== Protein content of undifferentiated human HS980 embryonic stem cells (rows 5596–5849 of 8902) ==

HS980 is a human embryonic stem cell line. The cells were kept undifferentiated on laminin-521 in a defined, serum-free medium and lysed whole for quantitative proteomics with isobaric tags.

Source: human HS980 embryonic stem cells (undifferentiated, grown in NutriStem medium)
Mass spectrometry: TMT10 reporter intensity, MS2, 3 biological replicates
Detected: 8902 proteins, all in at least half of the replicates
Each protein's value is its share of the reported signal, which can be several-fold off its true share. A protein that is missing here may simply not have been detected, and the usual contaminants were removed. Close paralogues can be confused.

NCKIPSD (NCK-interacting protein with SH3 domain): 24 ppm; ZNF554 (Zinc finger protein 554): 24 ppm; THAP12 (52 kDa repressor of the inhibitor of the protein kinase): 24 ppm; LAMA4 (Laminin subunit alpha-4): 24 ppm; BMP2K (BMP-2-inducible protein kinase): 24 ppm; SRR (Serine racemase): 24 ppm; ASNSD1 (Asparagine synthetase domain-containing protein 1): 24 ppm; PROSER2 (Proline and serine-rich protein 2): 24 ppm; PRDM2 (PR domain zinc finger protein 2): 24 ppm; EBP (3-beta-hydroxysteroid-Delta(8),Delta(7)-isomerase): 24 ppm; PTN (Pleiotrophin): 24 ppm; KANSL1 (KAT8 regulatory NSL complex subunit 1): 24 ppm; TBP/TBPL2 (TATA-box-binding protein): 24 ppm; MRPL28 (Large ribosomal subunit protein bL28m): 24 ppm; ZBTB7A (Zinc finger and BTB domain-containing protein 7A): 24 ppm; BCAT2 (Branched-chain-amino-acid aminotransferase, mitochondrial): 24 ppm; LUM (Lumican): 24 ppm; IBTK (Inhibitor of Bruton tyrosine kinase): 24 ppm; STARD10 (START domain-containing protein 10): 24 ppm; PIGG (GPI ethanolamine phosphate transferase 2, catalytic subunit): 24 ppm; GHDC (GH3 domain-containing protein): 24 ppm; AAR2 (Protein AAR2 homolog): 24 ppm.
CAPN7 (Calpain-7): 24 ppm; ALG5 (Dolichyl-phosphate beta-glucosyltransferase): 24 ppm; MED13L (Mediator of RNA polymerase II transcription subunit 13-like): 24 ppm; BIN3 (Bridging integrator 3): 24 ppm; MAPK9 (Mitogen-activated protein kinase 9): 24 ppm; CORO2B (Coronin-2B): 24 ppm; DCAF11 (DDB1- and CUL4-associated factor 11): 24 ppm; GLRX5 (Glutaredoxin-related protein 5, mitochondrial): 24 ppm; OXR1 (Oxidation resistance protein 1): 24 ppm; PEX6 (Peroxisomal ATPase PEX6): 24 ppm; ARPC1B (Actin-related protein 2/3 complex subunit 1B): 24 ppm; CSNK1D (Casein kinase I isoform delta): 24 ppm; TNRC18 (Trinucleotide repeat-containing gene 18 protein): 24 ppm; TRIM11 (E3 ubiquitin-protein ligase TRIM11): 24 ppm; CDKN1C (Cyclin-dependent kinase inhibitor 1C): 24 ppm; AEBP2 (Zinc finger protein AEBP2): 24 ppm; TMT1A (Thiol S-methyltransferase TMT1A): 24 ppm; NEU1 (Sialidase-1): 24 ppm; MTARC1 (Mitochondrial amidoxime-reducing component 1): 24 ppm; ARPP19 (cAMP-regulated phosphoprotein 19): 24 ppm; RTKN2 (Rhotekin-2): 24 ppm; TANK (TRAF family member-associated NF-kappa-B activator): 24 ppm.
EIF2AK3 (Eukaryotic translation initiation factor 2-alpha kinase 3): 24 ppm; CTHRC1 (Collagen triple helix repeat-containing protein 1): 24 ppm; PFKFB3 (6-phosphofructo-2-kinase/fructose-2,6-bisphosphatase 3): 24 ppm; REEP3 (Receptor expression-enhancing protein 3): 24 ppm; STX2 (Syntaxin-2): 24 ppm; PLGRKT (Plasminogen receptor (KT)): 24 ppm; EPHB6 (Ephrin type-B receptor 6): 24 ppm; ACP2 (Lysosomal acid phosphatase): 24 ppm; LLPH (Protein LLP homolog): 24 ppm; ANKRD11 (Ankyrin repeat domain-containing protein 11): 24 ppm; GPBP1 (Vasculin): 24 ppm; COL2A1 (Collagen alpha-1(II) chain): 24 ppm; FHIP1A (FHF complex subunit HOOK-interacting protein 1A): 24 ppm; SMAD3 (Mothers against decapentaplegic homolog 3): 24 ppm; ITGA7 (Integrin alpha-7): 24 ppm; C6orf89 (Bombesin receptor-activated protein C6orf89): 24 ppm; PHKG2 (Phosphorylase b kinase gamma catalytic chain, liver/testis isoform): 24 ppm; CALB2 (Calretinin): 24 ppm; AGTRAP (Type-1 angiotensin II receptor-associated protein): 24 ppm; NDST1 (Bifunctional heparan sulfate N-deacetylase/N-sulfotransferase 1): 24 ppm; RIC1 (Guanine nucleotide exchange factor subunit RIC1): 24 ppm; TMEM30A (Cell cycle control protein 50A): 24 ppm.
DGKZ (Diacylglycerol kinase zeta): 24 ppm; NAA30 (N-alpha-acetyltransferase 30): 24 ppm; MRGBP (MRG/MORF4L-binding protein): 23 ppm; CFAP36 (Cilia- and flagella-associated protein 36): 23 ppm; ZNF592 (Zinc finger protein 592): 23 ppm; UBN1 (Ubinuclein-1): 23 ppm; IBA57 (Iron-sulfur cluster assembly factor IBA57, mitochondrial): 23 ppm; GREM1 (Gremlin-1): 23 ppm; CRYM (Ketimine reductase mu-crystallin): 23 ppm; FAM124A (Protein FAM124A): 23 ppm; FBXO21 (F-box only protein 21): 23 ppm; CENPB (Major centromere autoantigen B): 23 ppm; ERCC4 (DNA repair endonuclease XPF): 23 ppm; ABCD1 (ATP-binding cassette sub-family D member 1): 23 ppm; TMBIM6 (Bax inhibitor 1): 23 ppm; LCLAT1 (Lysocardiolipin acyltransferase 1): 23 ppm; GABARAPL1 (Gamma-aminobutyric acid receptor-associated protein-like 1): 23 ppm; ANKIB1 (Ankyrin repeat and IBR domain-containing protein 1): 23 ppm; CXCL12 (Stromal cell-derived factor 1): 23 ppm; MTERF4 (Transcription termination factor 4, mitochondrial): 23 ppm; SS18 (Protein SSXT): 23 ppm; SERINC3 (Serine incorporator 3): 23 ppm.
TRAPPC10 (Trafficking protein particle complex subunit 10): 23 ppm; CCNT2 (Cyclin-T2): 23 ppm; CELF2 (CUGBP Elav-like family member 2): 23 ppm; URI1 (Unconventional prefoldin RPB5 interactor 1): 23 ppm; MAN1A2 (Mannosyl-oligosaccharide 1,2-alpha-mannosidase IB): 23 ppm; CIR1 (Corepressor interacting with RBPJ 1): 23 ppm; POLE4 (DNA polymerase epsilon subunit 4): 23 ppm; CCDC71L (Coiled-coil domain-containing protein 71L): 23 ppm; RTTN (Rotatin): 23 ppm; SMTNL2 (Smoothelin-like protein 2): 23 ppm; AAGAB (Alpha- and gamma-adaptin-binding protein p34): 23 ppm; ZNF428 (Zinc finger protein 428): 23 ppm; MINK1 (Misshapen-like kinase 1): 23 ppm; MARS2 (Methionine--tRNA ligase, mitochondrial): 23 ppm; CENATAC (Centrosomal AT-AC splicing factor): 23 ppm; DHX40 (Probable ATP-dependent RNA helicase DHX40): 23 ppm; CRYBG3 (Very large A-kinase anchor protein): 23 ppm; RMI2 (RecQ-mediated genome instability protein 2): 23 ppm; TIMP2 (Metalloproteinase inhibitor 2): 23 ppm; PDPN (Podoplanin): 23 ppm; ACP3 (Prostatic acid phosphatase): 23 ppm; C19orf25 (UPF0449 protein C19orf25): 23 ppm.
STXBP6 (Syntaxin-binding protein 6): 23 ppm; DHRS1 (Dehydrogenase/reductase SDR family member 1): 23 ppm; DYNLRB1 (Dynein light chain roadblock-type 1): 23 ppm; SELENOO (Protein adenylyltransferase SelO, mitochondrial): 23 ppm; ZSWIM8 (Zinc finger SWIM domain-containing protein 8): 23 ppm; NEDD4 (E3 ubiquitin-protein ligase NEDD4): 23 ppm; IFT122 (Intraflagellar transport protein 122 homolog): 23 ppm; NFASC (Neurofascin): 23 ppm; BCKDHB (2-oxoisovalerate dehydrogenase subunit beta, mitochondrial): 23 ppm; ATP11A (Phospholipid-transporting ATPase IH): 23 ppm; MGRN1 (E3 ubiquitin-protein ligase MGRN1): 23 ppm; CYP19A1 (Aromatase): 23 ppm; CCDC120 (Coiled-coil domain-containing protein 120): 23 ppm; ALDH5A1 (Succinate-semialdehyde dehydrogenase, mitochondrial): 23 ppm; MLLT11 (Protein AF1q): 23 ppm; ZNF195 (Zinc finger protein 195): 23 ppm; ITFG2 (KICSTOR complex protein ITFG2): 23 ppm; GARRE1 (Granule associated Rac and RHOG effector protein 1): 23 ppm; CRBN (Protein cereblon): 23 ppm; HDGFL3 (Hepatoma-derived growth factor-related protein 3): 23 ppm; AGAP1 (Arf-GAP with GTPase, ANK repeat and PH domain-containing protein 1): 23 ppm; PITPNM1 (Membrane-associated phosphatidylinositol transfer protein 1): 23 ppm.
GAB2 (GRB2-associated-binding protein 2): 23 ppm; SHQ1 (Protein SHQ1 homolog): 23 ppm; SMAP2 (Stromal membrane-associated protein 2): 23 ppm; PRKAG2 (5'-AMP-activated protein kinase subunit gamma-2): 23 ppm; PECR (Peroxisomal trans-2-enoyl-CoA reductase): 23 ppm; TOM1L1 (TOM1-like protein 1): 23 ppm; SAMD4A (Protein Smaug homolog 1): 23 ppm; PMF1 (Polyamine-modulated factor 1): 23 ppm; CHRAC1 (Chromatin accessibility complex protein 1): 23 ppm; COMMD7 (COMM domain-containing protein 7): 23 ppm; VKORC1L1 (vitamin-K-epoxide reductase (warfarin-sensitive)): 23 ppm; PRKAR1B (cAMP-dependent protein kinase type I-beta regulatory subunit): 23 ppm; PDF (Peptide deformylase, mitochondrial): 23 ppm; SRCAP (Helicase SRCAP): 23 ppm; MROH1 (Maestro heat-like repeat-containing protein family member 1): 23 ppm; TACSTD2 (Tumor-associated calcium signal transducer 2): 23 ppm; A0A1P0AZG4: 23 ppm; ITGB1BP1 (Integrin beta-1-binding protein 1): 23 ppm; PAM (Peptidyl-glycine alpha-amidating monooxygenase): 23 ppm; NECAP1 (Adaptin ear-binding coat-associated protein 1): 23 ppm; PARP2 (Poly [ADP-ribose] polymerase 2): 23 ppm; AIFM2 (Ferroptosis suppressor protein 1): 23 ppm.
CALB1 (Calbindin): 23 ppm; ZFPL1 (Zinc finger protein-like 1): 23 ppm; CHD9 (Chromodomain-helicase-DNA-binding protein 9): 23 ppm; REEP4 (Receptor expression-enhancing protein 4): 22 ppm; SPATS2 (Spermatogenesis-associated serine-rich protein 2): 22 ppm; ZYG11B (Protein zyg-11 homolog B): 22 ppm; DNAJC5 (DnaJ homolog subfamily C member 5): 22 ppm; UXS1 (UDP-glucuronic acid decarboxylase 1): 22 ppm; TRIM44 (Tripartite motif-containing protein 44): 22 ppm; SMYD2 (N-lysine methyltransferase SMYD2): 22 ppm; RASSF8 (Ras association domain-containing protein 8): 22 ppm; HLCS (Biotin--protein ligase): 22 ppm; TPGS1 (Tubulin polyglutamylase complex subunit 1): 22 ppm; DEPDC1B (DEP domain-containing protein 1B): 22 ppm; PTPRM (Receptor-type tyrosine-protein phosphatase mu): 22 ppm; STK25 (Serine/threonine-protein kinase 25): 22 ppm; SCFD2 (Sec1 family domain-containing protein 2): 22 ppm; SLC12A7 (Solute carrier family 12 member 7): 22 ppm; HNMT (Histamine N-methyltransferase): 22 ppm; WDR47 (WD repeat-containing protein 47): 22 ppm; PPP2CB (Serine/threonine-protein phosphatase 2A catalytic subunit beta isoform): 22 ppm; SDF2L1 (Stromal cell-derived factor 2-like protein 1): 22 ppm.
TRMT61B (tRNA (adenine(58)-N(1))-methyltransferase, mitochondrial): 22 ppm; NMT2 (Glycylpeptide N-tetradecanoyltransferase 2): 22 ppm; KATNB1 (Katanin p80 WD40 repeat-containing subunit B1): 22 ppm; BBX (HMG box transcription factor BBX): 22 ppm; MTO1 (5-taurinomethyluridine-[tRNA] synthase subunit MTO1, mitochondrial): 22 ppm; RUFY2 (RUN and FYVE domain-containing protein 2): 22 ppm; DCAKD (Dephospho-CoA kinase domain-containing protein): 22 ppm; TRPV2 (Transient receptor potential cation channel subfamily V member 2): 22 ppm; SIL1 (Nucleotide exchange factor SIL1): 22 ppm; ANTXR1 (Anthrax toxin receptor 1): 22 ppm; SHCBP1 (SHC SH2 domain-binding protein 1): 22 ppm; CASP8AP2 (CASP8-associated protein 2): 22 ppm; RHOB (Rho-related GTP-binding protein RhoB): 22 ppm; CREG1 (Protein CREG1): 22 ppm; ALG14 (UDP-N-acetylglucosamine transferase subunit ALG14): 22 ppm; BCL9 (B-cell CLL/lymphoma 9 protein): 22 ppm; CST3 (Cystatin-C): 22 ppm; ABHD4 ((Lyso)-N-acylphosphatidylethanolamine lipase): 22 ppm; COL26A1 (Collagen alpha-1(XXVI) chain): 22 ppm; IFITM3 (Interferon-induced transmembrane protein 3): 22 ppm; NDUFAF6 (NADH dehydrogenase (ubiquinone) complex I, assembly factor 6): 22 ppm; KANK4 (KN motif and ankyrin repeat domain-containing protein 4): 22 ppm.
MRM1 (rRNA methyltransferase 1, mitochondrial): 22 ppm; SURF2 (Surfeit locus protein 2): 22 ppm; CD320 (CD320 antigen): 22 ppm; PLCG2 (1-phosphatidylinositol 4,5-bisphosphate phosphodiesterase gamma-2): 22 ppm; ALKBH7 (Alpha-ketoglutarate-dependent dioxygenase alkB homolog 7, mitochondrial): 22 ppm; SYVN1 (E3 ubiquitin-protein ligase synoviolin): 22 ppm; KIFAP3 (Kinesin-associated protein 3): 22 ppm; NARF (Nuclear prelamin A recognition factor): 22 ppm; VAMP4 (Vesicle-associated membrane protein 4): 22 ppm; TRIM65 (E3 ubiquitin-protein ligase TRIM65): 22 ppm; CRLF3 (Cytokine receptor-like factor 3): 22 ppm; OGFOD3 (2-oxoglutarate and iron-dependent oxygenase domain-containing protein 3): 22 ppm; ADCY9 (Adenylate cyclase type 9): 22 ppm; VGF (Neurosecretory protein VGF): 22 ppm; JMJD8 (JmjC domain-containing protein 8): 22 ppm; ADAMTSL1 (ADAMTS-like protein 1): 22 ppm; TRAF7 (E3 ubiquitin-protein ligase TRAF7): 22 ppm; CCBE1 (Collagen and calcium-binding EGF domain-containing protein 1): 22 ppm; C1orf174 (UPF0688 protein C1orf174): 22 ppm; BLOC1S6 (Biogenesis of lysosome-related organelles complex 1 subunit 6): 22 ppm; VKORC1 (Vitamin K epoxide reductase complex subunit 1): 22 ppm; ATF1 (Cyclic AMP-dependent transcription factor ATF-1): 22 ppm.
FBXL6 (F-box/LRR-repeat protein 6): 22 ppm; MRPS11 (Small ribosomal subunit protein uS11m): 22 ppm; NEK4 (Serine/threonine-protein kinase Nek4): 22 ppm; FMNL3 (Formin-like protein 3): 22 ppm; COX7B (Cytochrome c oxidase subunit 7B, mitochondrial): 22 ppm; SH3RF1 (E3 ubiquitin-protein ligase SH3RF1): 22 ppm; SCARB1 (Scavenger receptor class B member 1): 22 ppm; PLSCR1 (Phospholipid scramblase 1): 22 ppm; ALG9 (Alpha-1,2-mannosyltransferase ALG9): 22 ppm; NUBP1 (Cytosolic Fe-S cluster assembly factor NUBP1): 22 ppm; CCDC117 (Coiled-coil domain-containing protein 117): 22 ppm; CARD11 (Caspase recruitment domain-containing protein 11): 21 ppm; H6PD (GDH/6PGL endoplasmic bifunctional protein): 21 ppm; MED8 (Mediator of RNA polymerase II transcription subunit 8): 21 ppm; CDS2 (Phosphatidate cytidylyltransferase 2): 21 ppm; SGF29 (SAGA-associated factor 29): 21 ppm; INTS5 (Integrator complex subunit 5): 21 ppm; BCORL1 (BCL-6 corepressor-like protein 1): 21 ppm; TERF2IP (Telomeric repeat-binding factor 2-interacting protein 1): 21 ppm; SUCO (SUN domain-containing ossification factor): 21 ppm; ACTR1B (Beta-centractin): 21 ppm; MIDEAS (Mitotic deacetylase-associated SANT domain protein): 21 ppm.
LRCH4 (Leucine-rich repeat and calponin homology domain-containing protein 4): 21 ppm; ARVCF (Splicing regulator ARVCF): 21 ppm; ICE1 (Little elongation complex subunit 1): 21 ppm; BRPF3 (Bromodomain and PHD finger-containing protein 3): 21 ppm; RNF169 (E3 ubiquitin-protein ligase RNF169): 21 ppm; EOGT (EGF domain-specific O-linked N-acetylglucosamine transferase): 21 ppm; PLEKHG2 (Pleckstrin homology domain-containing family G member 2): 21 ppm; CCNYL1 (Cyclin-Y-like protein 1): 21 ppm; TRAPPC13 (Trafficking protein particle complex subunit 13): 21 ppm; DBNDD1 (Dysbindin domain-containing protein 1): 21 ppm; CYLD (Ubiquitin carboxyl-terminal hydrolase CYLD): 21 ppm; NGDN (Neuroguidin): 21 ppm.